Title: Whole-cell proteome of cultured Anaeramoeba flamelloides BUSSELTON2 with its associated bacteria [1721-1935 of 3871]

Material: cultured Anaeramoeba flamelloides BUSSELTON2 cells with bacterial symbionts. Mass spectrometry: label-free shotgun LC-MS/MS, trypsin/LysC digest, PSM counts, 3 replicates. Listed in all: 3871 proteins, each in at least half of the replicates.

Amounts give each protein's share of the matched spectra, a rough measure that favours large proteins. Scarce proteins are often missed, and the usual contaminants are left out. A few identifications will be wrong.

Id,Name,Organism,Share (%),Detected in
M0812_07960,Nfu1 iron-sulfur cluster scaffold,Anaeramoeba flamelloides,0.014,3/3
M0812_21943,Calcineurin b,Anaeramoeba flamelloides,0.014,3/3
M0812_08339,Regulator of g protein signaling,Anaeramoeba flamelloides,0.014,3/3
WDP87087.1,MAG: FAD-binding protein,Desulfobacter sp.,0.014,3/3
M0812_26219,Elongation factor 1-beta,Anaeramoeba flamelloides,0.014,3/3
M0812_14143,EF-hand domain-containing protein,Anaeramoeba flamelloides,0.014,3/3
M0812_00188,S-phase kinase-associated protein,Anaeramoeba flamelloides,0.014,3/3
M0812_03855,Poly [ADP-ribose] polymerase,Anaeramoeba flamelloides,0.014,3/3
M0812_15617,Beta-amylase,Anaeramoeba flamelloides,0.014,3/3
M0812_23177,Serine/threonine-protein phosphatase 2A 55 kDa regulatory subunit B,Anaeramoeba flamelloides,0.014,3/3
M0812_10297,Ras and ef-hand domain-containing protein,Anaeramoeba flamelloides,0.014,3/3
M0812_16871,Coatomer subunit gamma,Anaeramoeba flamelloides,0.014,3/3
M0812_28810,Ankyrin repeat ph and sec7 domain containing protein secg-related,Anaeramoeba flamelloides,0.014,3/3
M0812_28678,Nascent polypeptide associated complex alpha subunit-related,Anaeramoeba flamelloides,0.014,3/3
M0812_08431,Nucleic acid binding protein,Anaeramoeba flamelloides,0.014,3/3
M0812_18416,Eukaryotic translation initiation factor 3 subunit a,Anaeramoeba flamelloides,0.014,3/3
M0812_15553,Wd40 repeat,Anaeramoeba flamelloides,0.014,3/3
M0812_04933,Iron-sulfur protein nubpl,Anaeramoeba flamelloides,0.014,3/3
M0812_18497,Tetratricopeptide repeat protein,Anaeramoeba flamelloides,0.014,3/3
M0812_02831,Protein rrp5,Anaeramoeba flamelloides,0.014,3/3
M0812_10915,Npc intracellular cholesterol transporter,Anaeramoeba flamelloides,0.014,3/3
M0812_20633,Adenosine kinase,Anaeramoeba flamelloides,0.014,3/3
M0812_10504,Uncharacterized protein,Anaeramoeba flamelloides,0.014,3/3
M0812_04392,Ras-like protein rasb,Anaeramoeba flamelloides,0.014,3/3
M0812_28392,Sesquipedalian,Anaeramoeba flamelloides,0.014,3/3
M0812_13867,Guanine nucleotide-binding protein beta g protein beta,Anaeramoeba flamelloides,0.014,3/3
M0812_29336,Transmembrane emp24 domain-containing protein,Anaeramoeba flamelloides,0.014,3/3
WDP85718.1,"MAG: 6,7-dimethyl-8-ribityllumazine synthase",Desulfobacter sp.,0.014,3/3
WDP87132.1,MAG: aspartate kinase,Desulfobacter sp.,0.014,3/3
M0812_20154,Phosphoglucosamine mutase family protein,Anaeramoeba flamelloides,0.014,3/3
M0812_00905,Pseudouridine-5'-phosphate glycosidase,Anaeramoeba flamelloides,0.014,3/3
M0812_01691,Uncharacterized protein,Anaeramoeba flamelloides,0.014,3/3
WDP85039.1,MAG: aldehyde:ferredoxin oxidoreductase,Desulfobacter sp.,0.014,3/3
M0812_01152,Vacuolar atp synthase subunit ac39,Anaeramoeba flamelloides,0.014,3/3
M0812_18034,Lysosomal enzyme receptor protein isoform e,Anaeramoeba flamelloides,0.014,3/3
WDP87116.1,MAG: 30S ribosomal protein S1,Desulfobacter sp.,0.014,3/3
M0812_12665,Coatomer subunit gamma,Anaeramoeba flamelloides,0.014,3/3
WDP84133.1,MAG: 50S ribosomal protein L28,Desulfobacter sp.,0.014,3/3
M0812_10496,Spry domain containing socs box protein,Anaeramoeba flamelloides,0.014,3/3
M0812_21433,V-type proton ATPase subunit a,Anaeramoeba flamelloides,0.014,3/3
M0812_01276,Ngep-related,Anaeramoeba flamelloides,0.014,3/3
M0812_15145,Probable imidazolonepropionase,Anaeramoeba flamelloides,0.014,3/3
M0812_13552,Pleckstrin homology ph domain-containing protein,Anaeramoeba flamelloides,0.014,3/3
M0812_01167,N(Alpha)-acetyltransferase 15/16 isoform a,Anaeramoeba flamelloides,0.014,3/3
WDP87889.1,MAG: thioredoxin-disulfide reductase,Desulfobacter sp.,0.014,3/3
M0812_06580,Ferredoxin/adrenodoxin,Anaeramoeba flamelloides,0.014,3/3
M0812_00519,Obg-like ATPase homolog,Anaeramoeba flamelloides,0.014,3/3
M0812_26340,Inhibitor of cysteine peptidase,Anaeramoeba flamelloides,0.014,3/3
M0812_09557,Mitochondrial carrier protein,Anaeramoeba flamelloides,0.014,3/3
M0812_23971,Prefoldin subunit,Anaeramoeba flamelloides,0.014,3/3
WDP88113.1,MAG: SurA N-terminal domain-containing protein,Desulfobacter sp.,0.014,3/3
M0812_04446,"20 kDa chaperonin, chloroplastic",Anaeramoeba flamelloides,0.014,3/3
M0812_04828,Aspartate aminotransferase,Anaeramoeba flamelloides,0.014,3/3
M0812_23525,Ribosomal protein L36A LIKE,Anaeramoeba flamelloides,0.014,3/3
M0812_28038,Ribose 5-phosphate isomerase-related,Anaeramoeba flamelloides,0.014,3/3
M0812_28114,Alpha-mannosidase,Anaeramoeba flamelloides,0.014,3/3
WDP86457.1,MAG: hypothetical protein HUN05_16095,Desulfobacter sp.,0.014,3/3
M0812_08831,Rich repeat and nacht domain-containing protein,Anaeramoeba flamelloides,0.014,3/3
M0812_08180,UBIQUITIN-40S ribosomal protein S31,Anaeramoeba flamelloides,0.014,3/3
WDP86980.1,MAG: 50S ribosomal protein L27,Desulfobacter sp.,0.014,3/3
M0812_07658,fumarate hydratase,Anaeramoeba flamelloides,0.014,3/3
M0812_11600,ubiquitinyl hydrolase 1,Anaeramoeba flamelloides,0.014,3/3
M0812_16317,Necap-like protein,Anaeramoeba flamelloides,0.014,3/3
M0812_02679,Peptidase s28 family protein,Anaeramoeba flamelloides,0.014,3/3
WDP87188.1,MAG: 30S ribosomal protein S10,Desulfobacter sp.,0.014,3/3
WDP85047.1,MAG: sulfurtransferase-like selenium metabolism protein YedF,Desulfobacter sp.,0.014,3/3
M0812_18581,Ubiquitin-conjugating enzyme e2 e3,Anaeramoeba flamelloides,0.014,3/3
M0812_11520,Spry domain-containing socs box protein,Anaeramoeba flamelloides,0.014,3/3
WDP87067.1,MAG: XTP/dITP diphosphatase,Desulfobacter sp.,0.013,3/3
M0812_17514,Inner membrane protein yede,Anaeramoeba flamelloides,0.013,3/3
M0812_03064,Mediator of RNA polymerase ii transcription subunit 37c-related,Anaeramoeba flamelloides,0.013,3/3
M0812_25241,Uncharacterized protein,Anaeramoeba flamelloides,0.013,3/3
M0812_19993,PPM-type phosphatase domain-containing protein,Anaeramoeba flamelloides,0.013,3/3
M0812_23314,VWFA domain-containing protein,Anaeramoeba flamelloides,0.013,3/3
WDP88160.1,MAG: 50S ribosomal protein L24,Desulfobacter sp.,0.013,3/3
M0812_16883,Lysosomal enzyme receptor protein isoform e,Anaeramoeba flamelloides,0.013,3/3
M0812_26386,Dd-gdca protein,Anaeramoeba flamelloides,0.013,3/3
M0812_03216,Nucleic acid binding protein,Anaeramoeba flamelloides,0.013,3/3
M0812_15542,DNAj-like-2,Anaeramoeba flamelloides,0.013,3/3
M0812_21453,non-specific serine/threonine protein kinase,Anaeramoeba flamelloides,0.013,3/3
M0812_27326,Glutathione peroxidase,Anaeramoeba flamelloides,0.013,3/3
M0812_03691,Ras-like protein rasb,Anaeramoeba flamelloides,0.013,3/3
WDP86362.1,MAG: lysine--tRNA ligase,Desulfobacter sp.,0.013,3/3
WDP87185.1,MAG: 30S ribosomal protein S19,Desulfobacter sp.,0.013,3/3
M0812_22598,60S ribosomal protein L31,Anaeramoeba flamelloides,0.013,3/3
M0812_13875,40S ribosomal protein S26,Anaeramoeba flamelloides,0.013,3/3
M0812_18443,Spry domain containing socs box protein,Anaeramoeba flamelloides,0.013,3/3
M0812_04990,Peptidase s28 family protein,Anaeramoeba flamelloides,0.013,3/3
M0812_03673,Substrate carrier family protein a,Anaeramoeba flamelloides,0.013,3/3
M0812_14073,Pseudouridine-5'-phosphate glycosidase,Anaeramoeba flamelloides,0.013,3/3
M0812_14656,Ankyrin repeat,Anaeramoeba flamelloides,0.013,3/3
M0812_21773,Vacuolar protein sorting-associated protein,Anaeramoeba flamelloides,0.013,3/3
M0812_07523,Btk-binding protein-related,Anaeramoeba flamelloides,0.013,3/3
M0812_16105,BTB domain-containing protein,Anaeramoeba flamelloides,0.013,3/3
WDP87462.1,MAG: hydrogenase small subunit,Desulfobacter sp.,0.013,3/3
WDP86553.1,MAG: YdbL family protein,Desulfobacter sp.,0.013,3/3
M0812_15703,Glucosidase II subunit alpha,Anaeramoeba flamelloides,0.013,3/3
M0812_05173,40S ribosomal protein S25,Anaeramoeba flamelloides,0.013,3/3
M0812_25557,Ras-related protein raba1f-like,Anaeramoeba flamelloides,0.013,3/3
M0812_22457,Clathrin light chain,Anaeramoeba flamelloides,0.013,3/3
M0812_02657,Calcineurin b,Anaeramoeba flamelloides,0.013,3/3
M0812_15276,ACB domain-containing protein,Anaeramoeba flamelloides,0.013,3/3
M0812_10289,Protein phosphatase 2 (Formerly 2a) regulatory subunit a beta isoform-related,Anaeramoeba flamelloides,0.013,3/3
M0812_09272,Oxidoreductase short chain dehydrogenase/reductase family protein,Anaeramoeba flamelloides,0.013,3/3
M0812_03432,Uncharacterized protein,Anaeramoeba flamelloides,0.013,3/3
M0812_28311,60S ribosomal protein L28,Anaeramoeba flamelloides,0.013,3/3
WDP86665.1,MAG: biosynthetic-type acetolactate synthase large subunit,Desulfobacter sp.,0.013,3/3
WDP87647.1,MAG: rubredoxin,Desulfobacter sp.,0.013,3/3
M0812_02802,EamA domain-containing protein,Anaeramoeba flamelloides,0.013,3/3
WDP86985.1,MAG: zinc ribbon domain-containing protein,Desulfobacter sp.,0.013,3/3
M0812_28621,Regulator of g-protein signaling loco,Anaeramoeba flamelloides,0.013,3/3
M0812_14336,Replication protein A subunit,Anaeramoeba flamelloides,0.013,3/3
M0812_30325,Prefoldin subunit 3,Anaeramoeba flamelloides,0.013,3/3
M0812_13053,C2 domain-containing protein,Anaeramoeba flamelloides,0.013,3/3
M0812_06616,Oxaloacetate transport protein,Anaeramoeba flamelloides,0.013,3/3
M0812_21245,26s proteasome non-atpase regulatory subunit,Anaeramoeba flamelloides,0.013,3/3
M0812_27209,Rbr family ring finger and ibr domain-containing,Anaeramoeba flamelloides,0.013,3/3
M0812_15694,Inner membrane protein yaah,Anaeramoeba flamelloides,0.013,3/3
M0812_00988,Tubulointerstitial nephritis antigen-like,Anaeramoeba flamelloides,0.013,3/3
M0812_05572,cytidine deaminase,Anaeramoeba flamelloides,0.013,3/3
M0812_10290,Chitinase,Anaeramoeba flamelloides,0.013,3/3
M0812_10271,Ubiquitin-conjugating enzyme e2 e3,Anaeramoeba flamelloides,0.013,3/3
M0812_11843,C2 domain-containing protein,Anaeramoeba flamelloides,0.013,3/3
M0812_21133,Adenylate kinase,Anaeramoeba flamelloides,0.013,3/3
M0812_22011,Rab2a member ras oncogene family,Anaeramoeba flamelloides,0.013,3/3
WDP84041.1,MAG: prohibitin family protein,Desulfobacter sp.,0.013,3/3
M0812_15986,Uncharacterized protein,Anaeramoeba flamelloides,0.013,3/3
M0812_11348,Hyaluronan/mRNA-binding protein domain-containing protein,Anaeramoeba flamelloides,0.013,3/3
WDP87175.1,MAG: 50S ribosomal protein L18,Desulfobacter sp.,0.013,3/3
M0812_22546,Phd-finger family protein,Anaeramoeba flamelloides,0.013,3/3
M0812_01956,Poly [ADP-ribose] polymerase,Anaeramoeba flamelloides,0.013,3/3
WDP83971.1,MAG: cupin domain-containing protein,Desulfobacter sp.,0.013,3/3
M0812_23414,ER membrane protein complex subunit 10,Anaeramoeba flamelloides,0.013,3/3
M0812_16403,Thioesterase,Anaeramoeba flamelloides,0.013,3/3
WDP85699.1,MAG: hypothetical protein HUN05_11635,Desulfobacter sp.,0.013,3/3
WDP85794.1,MAG: endopeptidase La,Desulfobacter sp.,0.012,2/3
M0812_10802,Import receptor subunit tom40,Anaeramoeba flamelloides,0.012,3/3
WDP87500.1,MAG: branched-chain amino acid aminotransferase,Desulfobacter sp.,0.012,3/3
WDP87558.1,MAG: NAD-glutamate dehydrogenase,Desulfobacter sp.,0.012,2/3
M0812_16628,Peptidyl-prolyl cis-trans isomerase,Anaeramoeba flamelloides,0.012,3/3
WDP85910.1,MAG: protease modulator HflC,Desulfobacter sp.,0.012,3/3
M0812_06391,Uncharacterized protein,Anaeramoeba flamelloides,0.012,3/3
M0812_10066,Import receptor subunit tom40,Anaeramoeba flamelloides,0.012,3/3
M0812_21131,Ras-related protein rab11,Anaeramoeba flamelloides,0.012,3/3
WDP85735.1,MAG: 30S ribosomal protein S16,Desulfobacter sp.,0.012,3/3
WDP84142.1,MAG: hypothetical protein HUN05_02365,Desulfobacter sp.,0.012,3/3
M0812_09458,UV excision repair protein RAD23,Anaeramoeba flamelloides,0.012,3/3
M0812_11144,Protein mo25,Anaeramoeba flamelloides,0.012,3/3
M0812_16583,Protein mo25,Anaeramoeba flamelloides,0.012,3/3
M0812_26308,Bactericidal permeability-increasing bpi protein-related,Anaeramoeba flamelloides,0.012,3/3
WDP87214.1,MAG: DNA gyrase subunit A,Desulfobacter sp.,0.012,3/3
WDP86573.1,MAG: universal stress protein,Desulfobacter sp.,0.012,3/3
M0812_29726,Ras-like protein rasd,Anaeramoeba flamelloides,0.012,3/3
M0812_28862,Cell division cycle protein 123,Anaeramoeba flamelloides,0.012,3/3
M0812_11966,Nuclear migration protein nudc,Anaeramoeba flamelloides,0.012,3/3
WDP86997.1,MAG: 2-oxoacid:acceptor oxidoreductase subunit alpha,Desulfobacter sp.,0.012,3/3
WDP86624.1,MAG: triose-phosphate isomerase,Desulfobacter sp.,0.012,3/3
M0812_16765,Proteasome assembly chaperone 2,Anaeramoeba flamelloides,0.012,3/3
M0812_00770,NADP-dependent glyceraldehyde-3-phosphate dehydrogenase,Anaeramoeba flamelloides,0.012,3/3
WDP84516.1,MAG: LL-diaminopimelate aminotransferase,Desulfobacter sp.,0.012,3/3
M0812_08970,Thioredoxin-like protein,Anaeramoeba flamelloides,0.012,3/3
M0812_11555,Muscle-specific protein,Anaeramoeba flamelloides,0.012,3/3
WDP86790.1,MAG: methyl viologen-reducing hydrogenase,Desulfobacter sp.,0.012,3/3
M0812_12959,Translocon-associated protein,Anaeramoeba flamelloides,0.012,3/3
M0812_16522,Protein myg1,Anaeramoeba flamelloides,0.012,3/3
M0812_16444,Uncharacterized protein,Anaeramoeba flamelloides,0.012,3/3
WDP87637.1,MAG: Fe-S cluster assembly protein NifU,Desulfobacter sp.,0.012,3/3
M0812_08350,Uncharacterized protein,Anaeramoeba flamelloides,0.012,3/3
M0812_06062,Ubiquitin-conjugating enzyme e2 e3,Anaeramoeba flamelloides,0.012,3/3
WDP85909.1,MAG: FtsH protease activity modulator HflK,Desulfobacter sp.,0.012,3/3
M0812_26489,Thioredoxin domain-containing protein,Anaeramoeba flamelloides,0.012,3/3
M0812_10957,von willebrand factor a domain-containing protein 5a,Anaeramoeba flamelloides,0.012,3/3
M0812_16754,Importin subunit beta-1,Anaeramoeba flamelloides,0.012,3/3
WDP84020.1,MAG: aspartate-semialdehyde dehydrogenase,Desulfobacter sp.,0.012,3/3
M0812_05651,GTP-binding nuclear protein,Anaeramoeba flamelloides,0.012,3/3
M0812_09740,UV excision repair protein RAD23,Anaeramoeba flamelloides,0.012,3/3
M0812_21515,DUF362 domain-containing protein,Anaeramoeba flamelloides,0.012,3/3
M0812_04447,60S ribosomal protein L6,Anaeramoeba flamelloides,0.012,3/3
M0812_11850,Uncharacterized protein,Anaeramoeba flamelloides,0.012,3/3
M0812_25571,Thioredoxin-like protein,Anaeramoeba flamelloides,0.012,3/3
M0812_13686,RNA-binding protein,Anaeramoeba flamelloides,0.012,3/3
M0812_26546,Btk-binding protein-related,Anaeramoeba flamelloides,0.012,3/3
M0812_07293,NAC-A/B domain-containing protein,Anaeramoeba flamelloides,0.012,3/3
M0812_09721,von willebrand factor a domain-containing protein 5a,Anaeramoeba flamelloides,0.012,3/3
M0812_25136,Polyadenylate-binding protein,Anaeramoeba flamelloides,0.012,3/3
M0812_11981,60S ACIDIC ribosomal protein P1,Anaeramoeba flamelloides,0.012,3/3
M0812_15184,BTB domain-containing protein,Anaeramoeba flamelloides,0.012,3/3
M0812_27306,Uncharacterized protein,Anaeramoeba flamelloides,0.012,3/3
M0812_15560,Large ribosomal subunit protein eL22,Anaeramoeba flamelloides,0.012,3/3
M0812_11706,60S ribosomal protein L6,Anaeramoeba flamelloides,0.012,3/3
WDP86601.1,MAG: prepilin-type N-terminal cleavage/methylation domain-containing protein,Desulfobacter sp.,0.012,3/3
M0812_12431,Copine-3,Anaeramoeba flamelloides,0.012,3/3
M0812_06634,Uncharacterized protein,Anaeramoeba flamelloides,0.012,3/3
M0812_07618,Ras-related protein rab-4a,Anaeramoeba flamelloides,0.012,3/3
M0812_24097,E2 ubiquitin-conjugating enzyme,Anaeramoeba flamelloides,0.012,3/3
M0812_12158,39 kDa fk506-binding nuclear protein,Anaeramoeba flamelloides,0.012,3/3
M0812_23651,Ras-like protein rasb,Anaeramoeba flamelloides,0.012,3/3
M0812_26457,Ubiquitin-conjugating enzyme e2 e3,Anaeramoeba flamelloides,0.012,3/3
M0812_24386,Paired immunoglobulin-like type 2 receptor,Anaeramoeba flamelloides,0.012,3/3
WDP85832.1,MAG: alpha-hydroxy-acid oxidizing protein,Desulfobacter sp.,0.012,2/3
M0812_23141,Eukaryotic translation initiation factor 3 subunit a,Anaeramoeba flamelloides,0.012,3/3
M0812_11415,Eukaryotic translation initiation factor 3 subunit j,Anaeramoeba flamelloides,0.012,3/3
M0812_14608,Protein phosphatase 2 (Formerly 2a) regulatory subunit a beta isoform-related,Anaeramoeba flamelloides,0.012,3/3
M0812_05080,Uncharacterized protein,Anaeramoeba flamelloides,0.012,3/3
M0812_01239,D-alanyl-d-alanine carboxypeptidase-related,Anaeramoeba flamelloides,0.012,3/3
M0812_00100,Import receptor subunit tom40,Anaeramoeba flamelloides,0.012,3/3
M0812_22515,CYRIA/CYRIB Rac1 binding domain-containing protein,Anaeramoeba flamelloides,0.012,3/3
M0812_11601,Endophilin-a,Anaeramoeba flamelloides,0.012,3/3
M0812_26584,PPM-type phosphatase domain-containing protein,Anaeramoeba flamelloides,0.012,3/3
M0812_17845,H/ACA ribonucleoprotein complex subunit 2,Anaeramoeba flamelloides,0.012,3/3
M0812_23703,Substrate carrier family protein a,Anaeramoeba flamelloides,0.012,3/3
M0812_11482,"Alpha-1,4 glucan phosphorylase",Anaeramoeba flamelloides,0.012,3/3
M0812_28198,Large proline-rich protein bag6,Anaeramoeba flamelloides,0.012,3/3
M0812_23924,Dystroglycan-related,Anaeramoeba flamelloides,0.012,3/3
M0812_20432,Complex 1 LYR protein domain-containing protein,Anaeramoeba flamelloides,0.012,3/3